## SBF1 (Myotubularin-related protein 5) in Homo sapiens [O95248] (entries 1 to 281 of 563)

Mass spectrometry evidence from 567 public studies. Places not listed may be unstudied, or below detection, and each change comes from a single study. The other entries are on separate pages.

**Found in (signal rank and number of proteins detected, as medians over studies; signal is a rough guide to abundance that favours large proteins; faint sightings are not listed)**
- LGG275 astrocytoma cells: #200 of 5300 (1 study)
- hippocampal graft (Homo sapiens with Mus musculus): #270 of 7600 (1 study)
- NIH:OVCAR-3 cells: #260 of 4900 (1 study)
- KURAMOCHI cells: #260 of 5100 (1 study)
- IGROV1 cells: #280 of 5200 (1 study)
- prefrontal cortex: #370 of 8500 (1 study)
- CA1 region of hippocampus: #320 of 5300 (1 study)
- perirhinal cortex: #350 of 4900 (1 study)
- premotor cortex: #310 of 3700 (1 study)
- CaOV3 cells: #400 of 5000 (1 study)
- ES-2 cells: #390 of 4800 (1 study)
- entorhinal cortex: #400 of 4800 (1 study)
- OVSAHO cells: #430 of 5000 (1 study)
- bone marrow-derived mesenchymal stromal cells: #160 of 650 (1 study)
- D283 Med cells: #670 of 9600 (1 study)
- NCI-H929 cells: #760 of 8500 (1 study)
- K029A cells: #680 of 6600 (1 study)
- iPSC-derived neuronal cells: #820 of 7600 (1 study)
- iPSC-derived neural cells: #920 of 8300 (1 study)
- B cells: #700 of 4400 (2 studies, 490 to 900)
- JJN-3 cells: #1000 of 8400 (1 study)
- HCC38 cells: #370 of 960 (1 study)
- CD4+CCR6+ T cells: #860 of 5000 (1 study)
- hippocampus: #810 of 4200 (3 studies, 330 to 830)
- middle temporal gyrus: #730 of 3200 (1 study)
- OCI-Ly1 cells: #1200 of 7900 (1 study)
- cortical organoids: #920 of 4900 (4 studies, 660 to 2300)
- sensorimotor cortex: #790 of 3200 (1 study)
- cultured breast cell line: #1200 of 6900 (1 study)
- temporal lobe: #920 of 3800 (1 study)
- temporal cortex: #1000 of 4800 (2 studies, 840 to 1200)
- RT-112 cells: #770 of 2600 (1 study)
- white matter: #760 of 2500 (4 studies, 380 to 1400)
- NCI-H2030 cells: #1300 of 6200 (1 study)
- brain: #1100 of 4700 (5 studies, 810 to 1400)
- pancreatic cancer cells: #1300 of 6300 (1 study)
- cerebral cortex: #1300 of 5500 (5 studies, 750 to 1300)
- THP-1 macrophages (Homo sapiens with Vaccinia virus): #1500 of 7200 (1 study)
- KBM-7 cells: #1500 of 7500 (1 study)
- ARPE-19 cells: #1600 of 8300 (1 study)
- naive T cells: #1300 of 5400 (1 study)
- SK-MEL-28 cells: #1900 of 11000 (1 study)
- substantia nigra: #1300 of 5000 (2 studies, 1200 to 1400)
- NALM-6 cells: #1700 of 8100 (1 study)
- memory T cells: #1500 of 5500 (1 study)
- conventional CD4+ T cells: #1100 of 3000 (1 study)
- brain organoids (Homo sapiens with Oropouche virus): #1400 of 5200 (1 study)
- medulloblastoma tumor: #1800 of 8300 (1 study)
- MRC-5 cells: #1600 of 5900 (1 study)
- peripheral blood mononuclear cells: #1600 of 6100 (4 studies, 560 to 4000)
- CD3+ T cells: #1100 of 3100 (1 study)
- occipital cortex: #1300 of 3800 (1 study)
- 1321N1 cells: #2100 of 11000 (1 study)
- RC-K8 cells: #1800 of 7800 (1 study)
- regulatory T cells: #1200 of 3100 (1 study)
- LS180 cells: #2200 of 11000 (1 study)
- cerebellum: #1300 of 3700 (5 studies, 620 to 1500)
- CD4+ T cells: #1800 of 7700 (3 studies, 1700 to 4400)
- colon goblet cells: #1800 of 6800 (1 study)
- glioblastoma tumor: #1200 of 3100 (1 study)
- SK-OV-3 cells: #1500 of 4900 (2 studies, 300 to 2700)
- Ishikawa cells: #1800 of 6800 (1 study)
- organotypic epidermis: #1800 of 6700 (1 study)
- parietal cortex: #1300 of 3700 (1 study)
- TIG-3 cells: #1800 of 6700 (1 study)
- mesangial cells: #1800 of 6800 (1 study)
- urothelial cells (Homo sapiens with BK polyomavirus): #1900 of 7500 (1 study)
- MRC-5 cells (Homo sapiens with Simian adenovirus Y25 with Severe acute respiratory syndrome coronavirus 2): #1800 of 5900 (1 study)
- colon organoids: #1700 of 5400 (2 studies, 1600 to 1800)
- urothelial cells: #2000 of 7500 (1 study)
- kidney tubular epithelial cells: #2200 of 9200 (1 study)
- fibroblasts (Homo sapiens with Murine respirovirus): #2000 of 7300 (1 study)
- pluripotent stem cell-derived neurons: #1500 of 4100 (1 study)
- fibroblasts: #2000 of 7300 (3 studies, 2000 to 4700)
- cardiac microtissue: #1400 of 3300 (1 study)
- frontal cortex: #1500 of 3900 (4 studies, 350 to 1600)
- renal proximal tubular epithelial cells: #2100 of 7500 (1 study)
- iPSC-derived retinal pigment epithelium: #2100 of 7600 (1 study)
- urothelial tumoroids: #1500 of 3800 (1 study)
- renal proximal tubular epithelial cells (Homo sapiens with BK polyomavirus): #2100 of 7500 (1 study)
- motor cortex: #1400 of 3000 (1 study)
- Burkitt lymphoma tumor: #1800 of 4900 (1 study)
- iPSC-derived macrophages: #2400 of 9100 (1 study)
- 1BR3-hTERT cells: #2200 of 7400 (1 study)
- cultured cancer cells: #2300 of 8300 (1 study)
- OPM-2 cells: #2300 of 8100 (1 study)
- endothelial colony forming cells: #2300 of 8300 (1 study)
- T-REx-293 cells: #2100 of 7100 (2 studies, 1400 to 2800)
- PSN1 cells: #2500 of 8900 (1 study)
- foreskin fibroblasts: #2200 of 7200 (1 study)
- medulloblastoma: #2300 of 7700 (2 studies, 1800 to 2800)
- hepatic stellate cells: #2100 of 6400 (1 study)
- cerebral organoids: #2100 of 6500 (6 studies, 700 to 3400)
- femoral artery: #1600 of 3600 (1 study)
- SNU-C5 cells (Homo sapiens with Escherichia coli): #2600 of 9100 (1 study)
- transplanted colon organoids: #1900 of 4700 (1 study)
- TEX cells: #2300 of 6800 (1 study)
- meninges: #1400 of 2400 (1 study)
- blood: #1600 of 3400 (1 study)
- head and neck squamous cell carcinoma tumor: #2700 of 9200 (1 study)
- SK-BR-3 cells: #2100 of 5600 (1 study)
- retinal pigment epithelium: #2400 of 7100 (1 study)
- iPSC-derived cortical neurons: #2100 of 5500 (2 studies, 360 to 3800)
- SNU-C5 cells: #2500 of 8000 (1 study)
- pancreatic neuroendocrine neoplasm: #2400 of 7000 (1 study)
- JHOC-5 cells: #2400 of 6900 (2 studies, 290 to 4500)
- MDA-MB-468 cells: #2300 of 6200 (4 studies, 1100 to 2900)
- induced regulatory T cells: #1700 of 3500 (1 study)
- Huh7 cells (Homo sapiens with MERS coronavirus): #2400 of 6900 (1 study)
- Purkinje cells: #1700 of 3400 (1 study)
- HPAC cells: #2300 of 6100 (1 study)
- cancer-associated fibroblasts: #2400 of 6400 (1 study)
- Hs 578T cells: #2200 of 5600 (2 studies, 1200 to 3300)
- enteroids: #2400 of 6300 (1 study)
- MAST109 cells: #2800 of 8700 (1 study)
- intestinal epithelial cell monolayers: #2200 of 5500 (1 study)
- nasal mucosa: #1900 of 4000 (1 study)
- glioblastoma: #2400 of 6400 (3 studies, 1200 to 2800)
- A2780 cells: #2500 of 6300 (2 studies, 230 to 4700)
- U2OS cells: #2600 of 7000 (10 studies, middle half 1700 to 3500)
- esophagus: #2400 of 5800 (3 studies, 2000 to 3300)
- CD8+ CAR-T cells: #2500 of 6400 (1 study)
- HFFF-TERT fibroblasts: #2600 of 6900 (2 studies, 2300 to 2900)
- breast tumor: #2400 of 5800 (2 studies, 1900 to 2900)
- iPSC-derived neurons: #2600 of 6900 (5 studies, 2000 to 3300)
- valve interstitial cells: #2700 of 7600 (1 study)
- hTERT RPE-1 cells: #2800 of 7800 (2 studies, 2100 to 3500)
- midbrain organoids: #2100 of 4400 (2 studies, 1500 to 2700)
- HFFF-TERT fibroblasts (Homo sapiens with Vaccinia virus): #2600 of 6900 (2 studies, 2500 to 2800)
- KCNR cells: #3000 of 8700 (1 study)
- SH-SY5Y cells: #2900 of 8000 (10 studies, middle half 2100 to 3300)
- T-ALL cells: #2800 of 7500 (1 study)
- MDA-MB-231-LM2 cells: #2400 of 5600 (1 study)
- brainstem: #2000 of 4000 (1 study)
- lymphoma cell lines: #3100 of 9100 (1 study)
- neuroepithelial stem cells: #1900 of 3200 (1 study)
- SaOS-2 cells: #2700 of 7000 (1 study)
- N/TERT-1 keratinocytes: #2700 of 6900 (1 study)
- A549 cells (Homo sapiens with Influenza A virus): #3100 of 8800 (2 studies, 1900 to 4300)
- synovial fibroblasts: #2500 of 6000 (1 study)
- activated CD4+ T cells: #1900 of 3400 (1 study)
- Mast97 cells: #3100 of 8700 (1 study)
- craniopharyngioma: #2400 of 5300 (1 study)
- cervical squamous cell carcinoma cells: #2600 of 6300 (1 study)
- HFFF2 cells: #2700 of 6700 (1 study)
- GP2d cells: #2600 of 6200 (1 study)
- pleura: #2500 of 5500 (1 study)
- liver sinusoidal endothelial cells: #2700 of 6800 (1 study)
- lentoid bodies: #3100 of 8700 (1 study)
- naive B cells: #1900 of 3300 (2 studies, 820 to 3000)
- bone marrow mesenchymal stromal cells: #2600 of 5800 (1 study)
- bone marrow mesenchymal stem cells: #2500 of 5500 (2 studies, 1200 to 3800)
- DLD-1 cells: #3000 of 7800 (4 studies, 1500 to 4900)
- synovial membrane: #2800 of 7000 (1 study)
- iPSC-derived dopaminergic neurons: #3200 of 8800 (1 study)
- patient-derived tumoroids: #2800 of 6600 (1 study)
- GSC456 glioblastoma stem cells: #2900 of 7000 (1 study)
- mesenchymal stem cells: #2800 of 6900 (2 studies, 2200 to 3500)
- colon cancer cells: #2700 of 6100 (1 study)
- bone marrow plasma cells: #2600 of 5900 (1 study)
- CD34+ hematopoietic stem/progenitor cells: #2900 of 7000 (1 study)
- SK-MEL-239 cells: #2400 of 4700 (1 study)
- Huh7 cells (Homo sapiens with Severe acute respiratory syndrome coronavirus 2): #3000 of 7600 (1 study)
- HEK293 cells: #2900 of 7100 (31 studies, middle half 2600 to 3700)
- melanoma: #3000 of 7400 (2 studies, 2600 to 3400)
- anterior lens capsule: #2600 of 5500 (1 study)
- Flp-In T-REx 293 cells: #3200 of 8300 (1 study)
- iPSC-derived astrocytes (Homo sapiens with JC polyomavirus): #3000 of 7600 (1 study)
- glioma stem cells: #3200 of 8500 (2 studies, 3100 to 3300)
- thymus: #1900 of 3100 (1 study)
- LM2 cells: #3000 of 7400 (1 study)
- OE33 cells: #2600 of 5500 (1 study)
- pericytes: #2800 of 6500 (1 study)
- cholangiocytes: #3000 of 7500 (1 study)
- lung: #3500 of 9800 (2 studies, 2500 to 4400)
- cancer cell lines: #2900 of 6900 (2 studies, 2600 to 3300)
- skin fibroblasts: #2600 of 5700 (3 studies, 2300 to 3900)
- induced neurons: #3100 of 7600 (3 studies, 1300 to 3200)
- Huh7 cells: #3100 of 7600 (7 studies, 1900 to 4900)
- olfactory bulb: #2000 of 3300 (1 study)
- dorsolateral prefrontal cortex: #1900 of 2800 (1 study)
- keratinocytes: #2300 of 4400 (2 studies, 2200 to 2500)
- neural stem cells: #3300 of 8400 (2 studies, 2500 to 4000)
- MM.1S cells: #2600 of 5400 (5 studies, 930 to 3800)
- prostate cancer organoids: #3000 of 7100 (1 study)
- pancreatic tumor: #3300 of 8200 (2 studies, 2100 to 4400)
- LP-1 cells: #3300 of 8100 (1 study)
- liver spheroids: #2800 of 5900 (1 study)
- adrenal gland: #3000 of 6900 (2 studies)
- embryoid bodies: #3100 of 7200 (1 study)
- monocyte-derived mature dendritic cells: #2300 of 3800 (1 study)
- HT-1080 cells: #3300 of 8200 (3 studies, 730 to 3500)
- Ramos cells: #3000 of 6600 (3 studies, 2700 to 4700)
- dentate gyrus: #2500 of 4900 (1 study)
- fibroblasts (Homo sapiens with Human betaherpesvirus 5): #3000 of 6900 (1 study)
- A-498 cells: #3200 of 7400 (1 study)
- iPSC-derived microglia: #3000 of 6700 (2 studies, 1500 to 4500)
- iPSC-derived astrocytes: #3100 of 6900 (3 studies, 2600 to 3800)
- HEK293T cells: #3100 of 7000 (20 studies, middle half 2700 to 4300)
- kidney tubulointerstitium: #3100 of 6800 (1 study)
- high-grade glioma: #2500 of 4600 (1 study)
- differentiated neural progenitor cells: #2900 of 5900 (1 study)
- Flp-In 293 cells: #3300 of 7700 (1 study)
- MIA PaCa-2 cells: #3100 of 7000 (1 study)
- frontal lobe: #2100 of 3000 (1 study)
- CD4+ CAR-T cells: #2700 of 5100 (1 study)
- HMC3 cells: #3400 of 8100 (2 studies, 2700 to 4200)
- tumor: #3000 of 6200 (1 study)
- blood neutrophils: #2400 of 4000 (5 studies, 1100 to 2800)
- articular chondrocytes: #3200 of 7200 (1 study)
- hepatocytes: #2700 of 5100 (3 studies, 2400 to 2800)
- COR-L24 cells: #3500 of 8500 (1 study)
- coronary artery smooth muscle cells: #2400 of 4000 (1 study)
- breast: #2900 of 5900 (1 study)
- H441 cells: #3400 of 7700 (2 studies, 2100 to 4600)
- Huh7 cells (Homo sapiens with SARS coronavirus): #3100 of 6500 (1 study)
- bronchial epithelial cells: #2900 of 5500 (1 study)
- 293T cells: #3400 of 7600 (1 study)
- bronchial epithelial cells (Homo sapiens with Severe acute respiratory syndrome-related coronavirus): #2900 of 5400 (1 study)
- pericytes (Homo sapiens with Severe acute respiratory syndrome coronavirus 2): #3100 of 6500 (1 study)
- granulosa cells: #3000 of 5700 (1 study)
- kidney tubules: #2800 of 5000 (1 study)
- HL-60 cells: #2900 of 5500 (2 studies, 2000 to 3800)
- 293T cells (Homo sapiens with Severe acute respiratory syndrome coronavirus 2): #3400 of 7600 (1 study)
- pericytes (Homo sapiens with Human immunodeficiency virus 1 with Severe acute respiratory syndrome coronavirus 2): #3200 of 6500 (1 study)
- urothelial tumor cells: #2400 of 3700 (1 study)
- bronchoalveolar lavage fluid: #2700 of 4600 (1 study)
- colorectal cancer organoids: #3200 of 6300 (2 studies, 2800 to 3500)
- HFFF2 cells (Homo sapiens with Human betaherpesvirus 5): #3300 of 6800 (1 study)
- NCI-H660 cells: #3900 of 9500 (1 study)
- skin: #2700 of 4600 (2 studies, 2500 to 2800)
- MDA-MB-231 cells: #3300 of 6600 (11 studies, middle half 2700 to 4100)
- SeAx cells: #2400 of 3500 (1 study)
- 22Rv1 cells: #3400 of 7000 (2 studies, 2400 to 4300)
- T cells: #2700 of 4400 (5 studies, 1200 to 2800)
- iPSC-derived cardiomyocytes: #4200 of 11000 (1 study)
- SUM159PT cells: #3200 of 6000 (4 studies, 2000 to 3800)
- kidney cortex: #3200 of 6200 (1 study)
- osteoblasts: #3400 of 7100 (1 study)
- TT cells: #3700 of 8100 (1 study)
- bronchial epithelial cells (Homo sapiens with Severe acute respiratory syndrome coronavirus 2): #3000 of 5400 (1 study)
- HCCLM3 cells: #3100 of 5800 (1 study)
- MCF7 and T47D cells: #3600 of 7400 (1 study)
- MEL202 R625G-DEG cells: #3700 of 7900 (1 study)
- Merkel cell carcinoma xenograft tumor (Homo sapiens with Mus musculus): #4300 of 11000 (1 study)
- A1847 cells: #2700 of 4400 (1 study)
- skin organoid epidermis: #3500 of 7100 (1 study)
- LS1034 cells: #3700 of 7900 (1 study)
- right atrium: #3000 of 5200 (1 study)
- thoracic aorta: #3500 of 6800 (1 study)
- Caco-2 cells: #3500 of 7100 (2 studies, 2500 to 4600)
- A549 cells (Homo sapiens with Influenza B virus): #3100 of 5300 (1 study)
- MCF10A cells: #3600 of 7200 (5 studies, 2100 to 4300)
- placenta barrier model: #3600 of 7000 (1 study)
- astrocytes: #3200 of 5600 (1 study)
- tonsil: #3000 of 5000 (1 study)
- A673 cells: #3300 of 5900 (2 studies, 3100 to 3500)
- sperm: #3500 of 6800 (2 studies, 2700 to 4400)
- monocyte-derived mature dendritic cells (Homo sapiens with Human alphaherpesvirus 2): #2600 of 3800 (1 study)
- jejunal enteroids: #3500 of 6700 (1 study)
- colon mucosa: #2900 of 4600 (2 studies)
- astrocytes (Homo sapiens with Severe acute respiratory syndrome coronavirus 2): #3200 of 5600 (1 study)
- U-87 MG cells: #3800 of 7900 (2 studies, 3400 to 4300)
- QBI-293 cells: #3600 of 7000 (1 study)
- MCF-7 cells: #3700 of 7100 (10 studies, middle half 3000 to 4300)
- skeletal muscle: #3100 of 5100 (1 study)
- iPSC-derived midbrain dopaminergic neurons: #3600 of 6800 (2 studies, 3000 to 4100)
- HFFF-TERT fibroblasts (Homo sapiens with human cytomegalovirus): #3300 of 5800 (1 study)
- Jurkat cells: #3700 of 7100 (10 studies, middle half 2600 to 4400)
- A549-hACE2 cells: #3600 of 6700 (1 study)
- HEK293T cells (Homo sapiens with Severe acute respiratory syndrome coronavirus 2): #3200 of 5200 (1 study)
- MelJuSo cells: #3600 of 6700 (1 study)
- astrocytes (Homo sapiens with Human immunodeficiency virus 1 with Severe acute respiratory syndrome coronavirus 2): #3300 of 5600 (1 study)
- intestinal organoid monolayers (Homo sapiens with microbial community): #3500 of 6300 (1 study)
- HAP1 cells: #3700 of 7200 (7 studies, 1300 to 4800)
- HCT116 cells: #3600 of 6700 (12 studies, middle half 3400 to 4000)
- A549-hACE2 cells (Homo sapiens with Severe acute respiratory syndrome coronavirus 2): #3600 of 6700 (1 study)
- pancreas: #3200 of 5400 (2 studies, 3100 to 3400)
- giant cell tumor of bone cells: #3700 of 7000 (1 study)
- LNCaP cells: #3900 of 7600 (2 studies, 3800 to 3900)
- NB1 cells: #4100 of 8300 (2 studies, 2800 to 5400)